== Pyrococcus furiosus PF1682 – Ribosomal protein S6 modification protein [AAL81806.1] ==

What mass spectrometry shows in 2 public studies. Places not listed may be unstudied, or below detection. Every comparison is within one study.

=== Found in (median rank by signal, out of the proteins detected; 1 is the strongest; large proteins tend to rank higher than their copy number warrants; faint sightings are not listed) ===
cultured cells: rank 260 of 720 (1 study)

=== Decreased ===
severe heat shock (1 h) vs control, in Pyrococcus furiosus DSM 3638 cells: 1.8-fold (n=2)
severe heat shock (2 h) vs control, in Pyrococcus furiosus DSM 3638 cells: 2.2-fold (n=2)
severe heat shock (3 h) vs control, in Pyrococcus furiosus DSM 3638 cells: 3.3-fold (n=2)